Title: Chaetomium thermophilum Ribosomal protein (CTHT_0023560)

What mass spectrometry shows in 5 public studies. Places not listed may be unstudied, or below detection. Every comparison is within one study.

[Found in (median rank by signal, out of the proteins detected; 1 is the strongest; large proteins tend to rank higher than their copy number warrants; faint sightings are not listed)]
• cultured cells — rank 98 of 5000 (1 study)
• mycelium — rank 370 of 3700 (1 study)

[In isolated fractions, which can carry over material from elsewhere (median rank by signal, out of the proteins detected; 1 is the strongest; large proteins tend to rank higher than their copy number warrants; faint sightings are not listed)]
• cultured cells, high-molecular-weight SEC fractions — rank 96 of 3000 (1 study)

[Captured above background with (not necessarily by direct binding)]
• Naa15 pull-down vs untagged wild-type control [IgG-Sepharose TAP pull-outs from mycelium of Chaetomium thermophilum]: 3.1x (n=3)
• SND3-TwinStrep/CCDC47-FLAG pull-down vs wild-type control pull-down [anti-FLAG pull-downs from Chaetomium thermophilum membranes]: 2.6x (n=4)
• SND3-TwinStrep/CCDC47-FLAG pull-down vs wild-type control pull-down, both in the ribosome-pellet fraction [ribosome-pellet fraction of anti-FLAG pull-downs from Chaetomium thermophilum membranes]: 3.3x (n=4)